Title: TEFS1 – Elongation factor 1-alpha, Glycine max

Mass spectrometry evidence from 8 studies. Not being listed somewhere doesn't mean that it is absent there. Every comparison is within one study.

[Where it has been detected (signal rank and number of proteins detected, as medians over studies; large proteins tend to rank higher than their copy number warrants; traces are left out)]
- alternative protein food; no. 140 of 4300 (1 study)
- tofu; no. 77 of 1300 (1 study)
- leaf (Glycine max with Tetranychus urticae); no. 89 of 840 (1 study)
- seed; no. 53 of 98 (1 study)
- leaf; no. 240 of 1800 (4 studies, 92 to 440)

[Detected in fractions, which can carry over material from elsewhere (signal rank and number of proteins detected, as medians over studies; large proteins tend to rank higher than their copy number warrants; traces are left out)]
- root nodule, mitochondria; no. 130 of 2600 (1 study)

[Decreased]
- low phosphate vs high phosphate, in first trifoliate leaves of soybean (Williams 82) seedlings grown hydroponically: 2× (n=3)